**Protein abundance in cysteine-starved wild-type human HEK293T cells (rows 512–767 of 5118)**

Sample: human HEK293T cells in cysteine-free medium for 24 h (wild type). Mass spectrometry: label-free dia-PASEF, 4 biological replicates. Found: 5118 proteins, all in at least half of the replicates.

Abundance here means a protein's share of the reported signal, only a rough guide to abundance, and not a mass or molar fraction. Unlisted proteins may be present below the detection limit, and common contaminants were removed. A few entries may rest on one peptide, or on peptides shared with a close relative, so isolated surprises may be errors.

- S100A10 (Protein S100-A10) | 0.032%
- ATP6V1G1 (V-type proton ATPase subunit G 1) | 0.032%
- MDH1 (Malate dehydrogenase, cytoplasmic) | 0.032%
- RBM14 (RNA-binding protein 14) | 0.032%
- BTF3L4 (Transcription factor BTF3 homolog 4) | 0.032%
- RAB1A (Ras-related protein Rab-1A) | 0.032%
- MFAP1 (Microfibrillar-associated protein 1) | 0.032%
- ATP5F1E/ATP5F1EP2 (ATP synthase F(1) complex subunit epsilon, mitochondrial) | 0.032%
- HNRNPR (Heterogeneous nuclear ribonucleoprotein R) | 0.032%
- SNRPD3 (Small nuclear ribonucleoprotein Sm D3) | 0.032%
- CHMP4B (Charged multivesicular body protein 4b) | 0.032%
- PNN (Pinin) | 0.032%
- GTF2F1 (General transcription factor IIF subunit 1) | 0.032%
- PCNP (PEST proteolytic signal-containing nuclear protein) | 0.032%
- UBE2V1 (Ubiquitin-conjugating enzyme E2 variant 1) | 0.032%
- RPS6 (Small ribosomal subunit protein eS6) | 0.032%
- LAMP1 (Lysosome-associated membrane glycoprotein 1) | 0.032%
- KHDRBS1 (KH domain-containing, RNA-binding, signal transduction-associated protein 1) | 0.032%
- MCM3 (DNA replication licensing factor MCM3) | 0.032%
- CSTF2T (Cleavage stimulation factor subunit 2 tau variant) | 0.032%
- GATD3 (Glutamine amidotransferase-like class 1 domain-containing protein 3, mitochondrial) | 0.031%
- PSMC3 (26S proteasome regulatory subunit 6A) | 0.031%
- RPS15 (Small ribosomal subunit protein uS19) | 0.031%
- NUCB1 (Nucleobindin-1) | 0.031%
- FKBP4 (Peptidyl-prolyl cis-trans isomerase FKBP4) | 0.031%
- CLTC (Clathrin heavy chain 1) | 0.031%
- CTSB (Cathepsin B) | 0.031%
- RPL27A (Large ribosomal subunit protein uL15) | 0.031%
- DDX21 (Nucleolar RNA helicase 2) | 0.031%
- POLR1D (DNA-directed RNA polymerases I and III subunit RPAC2) | 0.031%
- AKAP12 (A-kinase anchor protein 12) | 0.031%
- NHERF1 (Na(+)/H(+) exchange regulatory cofactor NHE-RF1) | 0.03%
- CARHSP1 (Calcium-regulated heat-stable protein 1) | 0.03%
- S100A13 (Protein S100-A13) | 0.03%
- PSMA1 (Proteasome subunit alpha type-1) | 0.03%
- DYNLL1 (Dynein light chain 1, cytoplasmic) | 0.03%
- TRIR (Telomerase RNA component interacting RNase) | 0.03%
- RANGAP1 (Ran GTPase-activating protein 1) | 0.03%
- SUB1 (Activated RNA polymerase II transcriptional coactivator p15) | 0.03%
- AHCY (Adenosylhomocysteinase) | 0.03%
- SLC3A2 (Amino acid transporter heavy chain SLC3A2) | 0.03%
- RUVBL1 (RuvB-like 1) | 0.03%
- STRAP (Serine-threonine kinase receptor-associated protein) | 0.03%
- ZRANB2 (Zinc finger Ran-binding domain-containing protein 2) | 0.03%
- RPS10 (Small ribosomal subunit protein eS10) | 0.03%
- TOMM22 (Mitochondrial import receptor subunit TOM22 homolog) | 0.03%
- NSFL1C (NSFL1 cofactor p47) | 0.03%
- RPS13 (Small ribosomal subunit protein uS15) | 0.03%
- CCT7 (T-complex protein 1 subunit eta) | 0.03%
- FIP1L1 (Pre-mRNA 3'-end-processing factor FIP1) | 0.03%
- CUTA (Protein CutA) | 0.03%
- TPD52L2 (Tumor protein D54) | 0.029%
- PPIG (Peptidyl-prolyl cis-trans isomerase G) | 0.029%
- MRPL50 (Large ribosomal subunit protein mL50) | 0.029%
- SNW1 (SNW domain-containing protein 1) | 0.029%
- CNN3 (Calponin-3) | 0.029%
- MYDGF (Myeloid-derived growth factor) | 0.029%
- PFN2 (Profilin-2) | 0.029%
- PPHLN1 (Periphilin-1) | 0.029%
- EIF3I (Eukaryotic translation initiation factor 3 subunit I) | 0.029%
- HSPB1 (Heat shock protein beta-1) | 0.029%
- TKT (Transketolase) | 0.029%
- GDI2 (Rab GDP dissociation inhibitor beta) | 0.029%
- SDF2L1 (Stromal cell-derived factor 2-like protein 1) | 0.029%
- SURF6 (Surfeit locus protein 6) | 0.029%
- VEZF1 (Vascular endothelial zinc finger 1) | 0.029%
- HMGN2 (Non-histone chromosomal protein HMG-17) | 0.029%
- TALDO1 (Transaldolase) | 0.028%
- UCHL3 (Ubiquitin carboxyl-terminal hydrolase isozyme L3) | 0.028%
- SH3GL1 (Endophilin-A2) | 0.028%
- SYAP1 (Synapse-associated protein 1) | 0.028%
- ILF2 (Interleukin enhancer-binding factor 2) | 0.028%
- RUVBL2 (RuvB-like 2) | 0.028%
- CMPK1 (UMP-CMP kinase) | 0.028%
- POLR2I (DNA-directed RNA polymerase II subunit RPB9) | 0.028%
- DNAJC9 (DnaJ homolog subfamily C member 9) | 0.028%
- NEFL (Neurofilament light polypeptide) | 0.028%
- PHYKPL (5-phosphohydroxy-L-lysine phospho-lyase) | 0.028%
- MAPRE1 (Microtubule-associated protein RP/EB family member 1) | 0.028%
- RPS16 (Small ribosomal subunit protein uS9) | 0.028%
- TFG (Protein TFG) | 0.028%
- RRBP1 (Ribosome-binding protein 1) | 0.028%
- CD2BP2 (CD2 antigen cytoplasmic tail-binding protein 2) | 0.028%
- NFU1 (NFU1 iron-sulfur cluster scaffold homolog, mitochondrial) | 0.028%
- DHX9 (ATP-dependent RNA helicase A) | 0.028%
- CAPZB (F-actin-capping protein subunit beta) | 0.028%
- POLR2J/POLR2J3 (DNA-directed RNA polymerase II subunit RPB11-a) | 0.027%
- ARF4 (ADP-ribosylation factor 4) | 0.027%
- BACC1 (BPTF-associated chromatin complex component 1) | 0.027%
- HAS1 (Hyaluronan synthase 1) | 0.027%
- PARP1 (Poly [ADP-ribose] polymerase 1) | 0.027%
- UTP14A (U3 small nucleolar RNA-associated protein 14 homolog A) | 0.027%
- APRT (Adenine phosphoribosyltransferase) | 0.027%
- TMOD3 (Tropomodulin-3) | 0.027%
- ANXA2 (Annexin A2) | 0.027%
- PLS3 (Plastin-3) | 0.027%
- MYCBP (c-Myc-binding protein) | 0.027%
- IMPDH2 (Inosine-5'-monophosphate dehydrogenase 2) | 0.027%
- ZNF638 (Zinc finger protein 638) | 0.027%
- CETN2 (Centrin-2) | 0.027%
- CAPZA2 (F-actin-capping protein subunit alpha-2) | 0.027%
- OAT (Ornithine aminotransferase, mitochondrial) | 0.027%
- ISY1 (Pre-mRNA-splicing factor ISY1 homolog) | 0.027%
- YARS1 (Tyrosine--tRNA ligase, cytoplasmic) | 0.026%
- CIAPIN1 (Anamorsin) | 0.026%
- ARF1 (ADP-ribosylation factor 1) | 0.026%
- DNPH1 (5-hydroxymethyl-dUMP N-hydrolase) | 0.026%
- HTATSF1 (17S U2 SnRNP complex component HTATSF1) | 0.026%
- RPL4 (Large ribosomal subunit protein uL4) | 0.026%
- PFDN5 (Prefoldin subunit 5) | 0.026%
- NDUFS8 (NADH dehydrogenase [ubiquinone] iron-sulfur protein 8, mitochondrial) | 0.026%
- RPL35 (Large ribosomal subunit protein uL29) | 0.026%
- SERPINH1 (Serpin H1) | 0.026%
- GMFB (Glia maturation factor beta) | 0.026%
- NCBP3 (Nuclear cap-binding protein subunit 3) | 0.026%
- XRCC6 (X-ray repair cross-complementing protein 6) | 0.026%
- RPS27 (Small ribosomal subunit protein eS27) | 0.026%
- MMTAG2 (Multiple myeloma tumor-associated protein 2) | 0.026%
- GART (Trifunctional purine biosynthetic protein adenosine-3) | 0.026%
- RPS3A (Small ribosomal subunit protein eS1) | 0.026%
- ZNRD2 (Protein ZNRD2) | 0.026%
- CSE1L (Exportin-2) | 0.026%
- TTC1 (Tetratricopeptide repeat protein 1) | 0.026%
- GRSF1 (G-rich sequence factor 1) | 0.026%
- ETFA (Electron transfer flavoprotein subunit alpha, mitochondrial) | 0.026%
- HSPH1 (Heat shock protein 105 kDa) | 0.026%
- UBXN1 (UBX domain-containing protein 1) | 0.026%
- RPL19 (Large ribosomal subunit protein eL19) | 0.026%
- DDAH1 (N(G),N(G)-dimethylarginine dimethylaminohydrolase 1) | 0.025%
- PRPF19 (Pre-mRNA-processing factor 19) | 0.025%
- RPS17 (Small ribosomal subunit protein eS17) | 0.025%
- PFDN1 (Prefoldin subunit 1) | 0.025%
- NPC2 (NPC intracellular cholesterol transporter 2) | 0.025%
- MDC1 (Mediator of DNA damage checkpoint protein 1) | 0.025%
- WBP2 (WW domain-binding protein 2) | 0.025%
- SUGT1 (Protein SGT1 homolog) | 0.025%
- RPS2 (Small ribosomal subunit protein uS5) | 0.025%
- MRPL40 (Large ribosomal subunit protein mL40) | 0.025%
- PSAT1 (Phosphoserine aminotransferase) | 0.025%
- HDGFL3 (Hepatoma-derived growth factor-related protein 3) | 0.025%
- RPS9 (Small ribosomal subunit protein uS4) | 0.025%
- RNF2 (E3 ubiquitin-protein ligase RING2) | 0.025%
- NSMCE2 (E3 SUMO-protein ligase NSE2) | 0.025%
- PIN1 (Peptidyl-prolyl cis-trans isomerase NIMA-interacting 1) | 0.025%
- MDP1 (Magnesium-dependent phosphatase 1) | 0.025%, found in 3 of 4
- MRPL42 (Large ribosomal subunit protein mL42) | 0.025%
- CS (Citrate synthase, mitochondrial) | 0.025%
- C19orf53 (Leydig cell tumor 10 kDa protein homolog) | 0.025%
- ENAH (Protein enabled homolog) | 0.025%
- GPI (Glucose-6-phosphate isomerase) | 0.025%
- CBS (Cystathionine beta-synthase) | 0.025%
- CHCHD4 (Mitochondrial intermembrane space import and assembly protein 40) | 0.024%
- FLNA (Filamin-A) | 0.024%
- DNASE2 (Deoxyribonuclease-2-alpha) | 0.024%
- RAB14 (Ras-related protein Rab-14) | 0.024%
- NME3 (Nucleoside diphosphate kinase 3) | 0.024%
- LSM12 (Protein LSM12) | 0.024%
- SLC16A1 (Monocarboxylate transporter 1) | 0.024%
- CDC5L (Cell division cycle 5-like protein) | 0.024%
- UFM1 (Ubiquitin-fold modifier 1) | 0.024%
- MCM2 (DNA replication licensing factor MCM2) | 0.024%
- DBNL (Drebrin-like protein) | 0.024%
- LRRC59 (Leucine-rich repeat-containing protein 59) | 0.024%
- NDUFA5 (NADH dehydrogenase [ubiquinone] 1 alpha subcomplex subunit 5) | 0.024%
- TXLNA (Alpha-taxilin) | 0.024%
- PHB1 (Prohibitin 1) | 0.024%
- PFDN4 (Prefoldin subunit 4) | 0.024%
- GOT2 (Aspartate aminotransferase, mitochondrial) | 0.024%
- CRKL (Crk-like protein) | 0.024%
- ELAVL1 (ELAV-like protein 1) | 0.024%
- GLRX3 (Glutaredoxin-3) | 0.024%
- SHMT2 (Serine hydroxymethyltransferase, mitochondrial) | 0.024%
- NDUFS4 (NADH dehydrogenase [ubiquinone] iron-sulfur protein 4, mitochondrial) | 0.024%
- PA2G4 (Proliferation-associated protein 2G4) | 0.024%
- TCEA1 (Transcription elongation factor A protein 1) | 0.024%
- ACLY (ATP-citrate synthase) | 0.024%
- GNB1 (Guanine nucleotide-binding protein G(I)/G(S)/G(T) subunit beta-1) | 0.024%
- FASN (Fatty acid synthase) | 0.024%
- USP14 (Ubiquitin carboxyl-terminal hydrolase 14) | 0.023%
- SLC1A5 (Neutral amino acid transporter B(0)) | 0.023%
- RPS8 (Small ribosomal subunit protein eS8) | 0.023%
- SPTAN1 (Spectrin alpha chain, non-erythrocytic 1) | 0.023%
- DLD (Dihydrolipoyl dehydrogenase, mitochondrial) | 0.023%
- SLC7A5 (Large neutral amino acids transporter small subunit 1) | 0.023%
- CDC37 (Hsp90 co-chaperone Cdc37) | 0.023%
- RNPS1 (RNA-binding protein with serine-rich domain 1) | 0.023%
- SF3B4 (Splicing factor 3B subunit 4) | 0.023%
- RPL26 (Large ribosomal subunit protein uL24) | 0.023%
- TUT4 (Terminal uridylyltransferase 4) | 0.023%
- SF3A3 (Splicing factor 3A subunit 3) | 0.023%
- WDR77 (Methylosome protein WDR77) | 0.023%
- FHL1 (Four and a half LIM domains protein 1) | 0.023%
- AIMP1 (Aminoacyl tRNA synthase complex-interacting multifunctional protein 1) | 0.023%
- PSMA4 (Proteasome subunit alpha type-4) | 0.023%
- ZC3H15 (Zinc finger CCCH domain-containing protein 15) | 0.023%
- KRT8 (Keratin, type II cytoskeletal 8) | 0.023%
- CCDC43 (Coiled-coil domain-containing protein 43) | 0.023%
- MRPL49 (Large ribosomal subunit protein mL49) | 0.022%
- RPL7A (Large ribosomal subunit protein eL8) | 0.022%
- CMC4 (Cx9C motif-containing protein 4) | 0.022%
- ATIC (Bifunctional purine biosynthesis protein ATIC) | 0.022%
- HSBP1 (Heat shock factor-binding protein 1) | 0.022%
- GARS1 (Glycine--tRNA ligase) | 0.022%
- DNAJC3 (DnaJ homolog subfamily C member 3) | 0.022%
- NUCB2 (Nucleobindin-2) | 0.022%
- SSB (Lupus La protein) | 0.022%
- DNTTIP2 (Deoxynucleotidyltransferase terminal-interacting protein 2) | 0.022%
- COTL1 (Coactosin-like protein) | 0.022%
- TMSB15A/TMSB15B/TMSB15C (Thymosin beta-15A) | 0.022%
- RPS7 (Small ribosomal subunit protein eS7) | 0.022%
- BAG2 (BAG family molecular chaperone regulator 2) | 0.022%
- SNRPB/SNRPN (Small nuclear ribonucleoprotein-associated proteins B and B') | 0.022%
- LRPAP1 (Alpha-2-macroglobulin receptor-associated protein) | 0.022%
- CDK1 (Cyclin-dependent kinase 1) | 0.022%
- KTN1 (Kinectin) | 0.022%
- DAZAP1 (DAZ-associated protein 1) | 0.022%
- RPL18 (Large ribosomal subunit protein eL18) | 0.022%
- COA7 (Cytochrome c oxidase assembly factor 7) | 0.022%
- TUFM (Elongation factor Tu, mitochondrial) | 0.022%
- PTRHD1 (Putative peptidyl-tRNA hydrolase PTRHD1) | 0.022%
- PHPT1 (14 kDa phosphohistidine phosphatase) | 0.022%
- PDCL3 (Phosducin-like protein 3) | 0.022%
- HPRT1 (Hypoxanthine-guanine phosphoribosyltransferase) | 0.022%
- RPL27 (Large ribosomal subunit protein eL27) | 0.022%
- CABP7 (Calcium-binding protein 7) | 0.021%, found in 3 of 4
- DNAJB11 (DnaJ homolog subfamily B member 11) | 0.021%
- POLR2C (DNA-directed RNA polymerase II subunit RPB3) | 0.021%
- EFTUD2 (116 kDa U5 small nuclear ribonucleoprotein component) | 0.021%
- SSR1 (Translocon-associated protein subunit alpha) | 0.021%
- MAP7D3 (MAP7 domain-containing protein 3) | 0.021%
- HYOU1 (Hypoxia up-regulated protein 1) | 0.021%
- CFDP1 (Craniofacial development protein 1) | 0.021%
- CCDC12 (Coiled-coil domain-containing protein 12) | 0.021%
- PWP1 (Periodic tryptophan protein 1 homolog) | 0.021%
- PRPS1 (Ribose-phosphate pyrophosphokinase 1) | 0.021%
- PSPC1 (Paraspeckle component 1) | 0.021%
- MYH10 (Myosin-10) | 0.021%
- KGD4 (Alpha-ketoglutarate dehydrogenase component 4) | 0.021%
- PCBD1 (Pterin-4-alpha-carbinolamine dehydratase) | 0.021%
- ATP1A1 (Sodium/potassium-transporting ATPase subunit alpha-1) | 0.021%
- NDUFV3 (NADH dehydrogenase [ubiquinone] flavoprotein 3, mitochondrial) | 0.021%
- EMD (Emerin) | 0.021%
- PSMD1 (26S proteasome non-ATPase regulatory subunit 1) | 0.021%
- SMARCC1 (SWI/SNF complex subunit SMARCC1) | 0.021%
- COPB2 (Coatomer subunit beta') | 0.021%
- CLIC1 (Chloride intracellular channel protein 1) | 0.02%
- SDF4 (45 kDa calcium-binding protein) | 0.02%
- LUC7L3 (Luc7-like protein 3) | 0.02%
- RPL14 (Large ribosomal subunit protein eL14) | 0.02%
- STUB1 (E3 ubiquitin-protein ligase CHIP) | 0.02%
- PABPC1 (Polyadenylate-binding protein 1) | 0.02%
- GORASP2 (Golgi reassembly-stacking protein 2) | 0.02%
- ARPP19 (cAMP-regulated phosphoprotein 19) | 0.02%
- LASP1 (LIM and SH3 domain protein 1) | 0.02%
- LSM2 (U6 snRNA-associated Sm-like protein LSm2) | 0.02%
- SART1 (U4/U6.U5 tri-snRNP-associated protein 1) | 0.02%